## Homo sapiens OAF, Out at first protein homolog [Q86UD1]

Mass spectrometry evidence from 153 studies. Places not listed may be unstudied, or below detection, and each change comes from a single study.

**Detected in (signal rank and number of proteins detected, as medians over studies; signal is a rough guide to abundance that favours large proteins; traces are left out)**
- NP/inner annulus fibrosus — rank 160 of 990 (1 study)
- inner annulus fibrosus — rank 170 of 970 (1 study)
- nucleus pulposus — rank 160 of 830 (1 study)
- lens capsule — rank 150 of 680 (2 studies, 130 to 170)
- vitreous humor — rank 160 of 600 (4 studies, 120 to 180)
- outer annulus fibrosus — rank 340 of 1500 (1 study)
- aqueous humor — rank 260 of 780 (5 studies, 210 to 310)
- carotid atherosclerotic plaque — rank 650 of 4400 (1 study)
- seminal plasma — rank 280 of 780 (1 study)
- semen — rank 490 of 1800 (1 study)
- follicular fluid — rank 360 of 980 (1 study)
- surgical drain fluid — rank 530 of 1700 (1 study)
- tear fluid — rank 720 of 3000 (5 studies, 250 to 1500)
- blood plasma — rank 330 of 610 (12 studies, middle half 310 to 350)
- cerebrospinal fluid — rank 410 of 900 (20 studies, middle half 360 to 470)
- blood serum — rank 290 of 440 (4 studies, 240 to 390)
- urine — rank 660 of 1700 (6 studies, 370 to 830)
- drain fluid — rank 620 of 1500 (1 study)
- inner limiting membrane — rank 450 of 670 (1 study)
- tear fluid and conjunctival cells — rank 580 of 1100 (1 study)
- occipital artery — rank 1200 of 4200 (1 study)
- amniotic fluid — rank 810 of 1700 (2 studies, 780 to 840)
- anterior lens capsule — rank 1600 of 5500 (1 study)
- sonicate fluid — rank 1200 of 2700 (1 study)
- femoral artery — rank 1400 of 3600 (1 study)
- sputum — rank 1100 of 1800 (1 study)
- temporal artery — rank 1700 of 4200 (1 study)
- mitral valve — rank 1200 of 1900 (2 studies, 490 to 2000)
- meninges — rank 1900 of 3100 (1 study)
- midbrain organoids — rank 2700 of 6300 (1 study)
- breast — rank 3000 of 7300 (1 study)
- sperm — rank 2800 of 5300 (2 studies, 1400 to 4100)
- colon goblet cells — rank 3800 of 6800 (1 study)
- SW1463 cells — rank 4400 of 8600 (1 study)
- liver metastasis — rank 4000 of 7000 (1 study)
- colorectal tumor — rank 4400 of 8000 (2 studies, 3300 to 5500)
- kidney — rank 4100 of 6400 (1 study)
- mesenchymal stem cells — rank 4200 of 6800 (1 study)
- pleura — rank 3800 of 5500 (1 study)
- kidney tubulointerstitium — rank 4400 of 6800 (1 study)
- myocardium — rank 4100 of 6000 (1 study)
- placenta barrier model — rank 4600 of 7200 (1 study)
- cultured adipocytes — rank 4200 of 6000 (1 study)
- thoracic aorta — rank 4500 of 6800 (1 study)
- HepG2 cells — rank 4800 of 7300 (1 study)
- colon organoids — rank 5000 of 7500 (1 study)
- IMR-90 cells — rank 5100 of 7500 (1 study)
- SK-MEL-28 cells — rank 6800 of 11000 (1 study)

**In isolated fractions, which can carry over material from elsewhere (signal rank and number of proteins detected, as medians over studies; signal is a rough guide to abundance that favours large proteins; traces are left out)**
- colorectal cancer organoids, culture medium — rank 120 of 3700 (1 study)
- urine, extracellular vesicles — rank 150 of 2200 (4 studies, 95 to 300)
- myotubes, culture medium — rank 190 of 2500 (1 study)
- NB-19 cells, culture medium — rank 130 of 750 (1 study)
- HEK293T cells, culture medium — rank 190 of 1600 (1 study)
- WI-26 fibroblasts, culture medium — rank 260 of 2000 (1 study)
- LS1034 cells, culture medium — rank 460 of 5700 (1 study)
- ASC52telo cells, extracellular vesicles — rank 390 of 3700 (1 study)
- blood serum, depleted of abundant proteins — rank 240 of 1100 (3 studies, 210 to 250)
- BxPC-3 cells, culture medium — rank 380 of 2600 (1 study)
- adipose-derived stem cells, culture medium — rank 200 of 700 (1 study)
- pancreatic stellate cells, culture medium — rank 260 of 1100 (1 study)
- adipocytes, culture medium — rank 320 of 1600 (1 study)
- HBEC34-KT cells, culture medium — rank 310 of 1400 (1 study)
- blood plasma, depleted of abundant proteins — rank 400 of 2200 (6 studies, 150 to 610)
- HCT116 cells, culture medium — rank 430 of 2500 (1 study)
- fibroblasts, culture medium — rank 320 of 1300 (1 study)
- cerebrospinal fluid, bead-enriched fraction — rank 260 of 880 (1 study)
- cerebrospinal fluid, extracellular vesicles — rank 340 of 1300 (1 study)
- HEK293 cells, culture medium — rank 480 of 2500 (1 study)
- HepG2 cells, culture medium — rank 330 of 1100 (1 study)
- SW480 cells, culture medium — rank 700 of 5100 (1 study)
- amniotic fluid, extracellular vesicles — rank 830 of 4100 (2 studies, 810 to 840)
- RKO cells, culture medium — rank 620 of 2200 (1 study)
- MDA-MB-231 cells, culture medium — rank 600 of 2000 (3 studies, 110 to 810)
- iPSC-derived astrocytes, culture medium — rank 930 of 3100 (1 study)

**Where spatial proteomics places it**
- golgi apparatus — SGBS adipocytes

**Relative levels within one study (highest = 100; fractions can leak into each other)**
- pleura cancer cell lines 100, autonomic ganglia cancer cell lines 92, bone cancer cell lines 79, soft tissue cancer cell lines 71, down to haematopoietic and lymphoid cancer cell lines 35
- HCC1569 cells 100, HCC1187 cells 77, BT-549 cells 65, HCC1937 cells 59, down to LCC2 cells 20
- SUM149PT cells 100, MDA-MB-157 cells 50, BT-20 cells 46, HCC38 cells 34, down to HCC1419 cells 20
- BE-13 cells 100, Jurkat cells 86, A3 cells 86, MOLT-13 cells 85, down to COG-LL-394h cells 26
- NCI-H1437 cells culture medium 100, NCI-H1975 cells culture medium 67, NCI-H23 cells culture medium 6
- fractions of blood plasma: depleted of abundant proteins 100, whole 71
- fractions of MDA-MB-231 cells: small extracellular vesicles 100, large extracellular vesicles 88, motile vesicles 72, blebbisomes 39

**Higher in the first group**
- A922500 (DGAT1 inhibitor, 72 h) vs untreated [human A375 melanoma cells]: 1.7-fold (n=3)
- vemurafenib (24 h) vs untreated [human A375 melanoma cells]: 1.8-fold (n=3)
- wild-type toxigenic S. Typhi infection at diagnosis vs baseline before infection [immunodepleted blood plasma of adult volunteers in a typhoid challenge study]: 1.8-fold (n=10)
- COVID-19 patients vs healthy controls [high-abundance-protein-depleted serum from adult humans]: 1.4-fold (n=7)
- ventilator-associated pneumonia vs healthy controls [serum from human adults]: 1.9-fold (n=4)
- differentiated cells vs stem cells [differentiated epithelial cells of human colon organoids grown in vitro vs stem cells of human colon organoids grown in vitro]: 1.8-fold (n=3)
- goblet cells vs stem cells [goblet cells of human colon organoids grown in vitro vs stem cells of human colon organoids grown in vitro]: 2.3-fold (n=3)
- embryoid body differentiation vs undifferentiated stem cells [embryoid bodies differentiated from human H9 embryonic stem cells vs human H9 embryonic stem cells]: 1.5-fold (n=3)
- embryoid body differentiation vs undifferentiated stem cells [embryoid bodies differentiated from human HS980 embryonic stem cells vs human HS980 embryonic stem cells]: 2.3-fold (n=3)
- serum-free substitute vs fetal bovine serum at seeding, 2 weeks culture [3D spheroids of primary human hepatocytes]: 1.6-fold (n=4)
- serum-free substitute vs fetal bovine serum at seeding, 3 weeks culture [3D spheroids of primary human hepatocytes]: 2.1-fold (n=4)
- RSL3 vs vehicle (DMSO) [human HT-1080 fibrosarcoma cells]: 1.4-fold (n=3)
- hydrogen peroxide (2 h, lysed 24 h later) vs untreated [proliferative early-passage human IMR90 lung fibroblasts]: 1.6-fold (n=3)
- replicative senescence vs proliferative cells [human IMR90 lung fibroblasts]: 1.6-fold (n=4)
- replicative senescence vs proliferative [human IMR90 lung fibroblasts]: 1.8-fold (n=4)
- replicative senescence vs proliferative, both treated with 8 uM Bortezomib for 4 h [human IMR90 lung fibroblasts]: 1.5-fold (n=4)
- day 9 of differentiation vs day 0 iPSCs [human Ff-I01 iPSCs differentiated into hepatocyte-like cells in 2D culture]: 2.1-fold (n=3)
- day 11 of differentiation vs day 0 iPSCs [human Ff-I01 iPSCs differentiated into hepatocyte-like cells in 2D culture]: 9.9-fold (n=3)
- day 13 of differentiation vs day 0 iPSCs [human Ff-I01 iPSCs differentiated into hepatocyte-like cells in 2D culture]: 28-fold (n=3)
- day 17 of differentiation vs day 0 iPSCs [human Ff-I01 iPSCs differentiated into hepatocyte-like cells in 2D culture]: 15-fold (n=2)
- day 21 of differentiation vs day 0 iPSCs [human Ff-I01 iPSCs differentiated into hepatocyte-like cells in 2D culture]: 5.4-fold (n=3)
- 500 nM brequinar (7 days) vs DMSO [human PaTu-8902 pancreatic cancer cells]: 1.4-fold (n=3)
- IL-1β priming vs unprimed [conditioned medium of placenta-derived mesenchymal stromal cells from human donors]: 2.1-fold (n=3)
- acidic pH 6.4 vs pH 7.4, both in hypoxia [human SW1222 colorectal cancer cells]: 2.5-fold (n=3)
- reconditioning with whole blood vs decellularized [tissue-engineered human veins]: 2.6-fold (n=15)

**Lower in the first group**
- gefitinib (48 h) vs untreated, both with control siRNA [human A431 epidermoid carcinoma cells]: 1.3-fold (n=3)
- triple-negative breast tumor vs matched adjacent non-tumor tissue [surgically resected breast tissue from patients with triple-negative breast cancer]: 3-fold (n=9)
- iPSC 201B7 vs parental dermal fibroblasts [human induced pluripotent stem cells 201B7 vs human dermal fibroblasts HDF1388 in culture]: quantified only in Fibroblasts (n=3)
- TGF-β1 (24 h) vs untreated [culture medium of human kidney PDGFRβ+ mesenchymal cells]: 1.6-fold (n=3)
- TGF-β1 (48 h) vs untreated [culture medium of human kidney PDGFRβ+ mesenchymal cells]: 1.7-fold (n=3)
- TGF-β1 (72 h) vs untreated [culture medium of human kidney PDGFRβ+ mesenchymal cells]: 2-fold (n=3)
- TGF-β1 (96 h) vs untreated [culture medium of human kidney PDGFRβ+ mesenchymal cells]: 2.2-fold (n=3)
- palbociclib (7 days) vs DMSO [serum-free culture medium of human MDA-MB-231 breast cancer cells]: 1.3-fold (n=3)
- crenolanib vs PDGFB [conditioned medium of human pancreatic stellate cells]: 2.1-fold (n=3)
- Crohn's disease vs healthy controls [urine of human adults]: 2.2-fold (n=50)

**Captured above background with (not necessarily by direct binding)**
- AHA-labeled newly synthesized protein enrichment vs methionine-only negative control, both untreated [newly synthesized proteins enriched by click chemistry from culture medium of human A375 melanoma cells]: quantified only in AHA control (n=4)
- biotinylated glycoproteins vs non-biotinylated background, TECPR2 mutant cells [culture medium of human 293T cells]: 5.4-fold (n=4)

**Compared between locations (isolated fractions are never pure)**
- P1 subpopulation vs unfractionated bulk sEVs [Homo sapiens cardiac progenitor cells extracellular vesicles]: 2.1-fold lower (n=4)
- P3 vs P2 subpopulation [small extracellular vesicles from human cardiac progenitor cell cultures, SEC-separated]: 2-fold higher (n=4)
- extracellular vesicles vs input CSF [Homo sapiens cerebrospinal fluid]: 2.3-fold higher (n=2, technical repeats)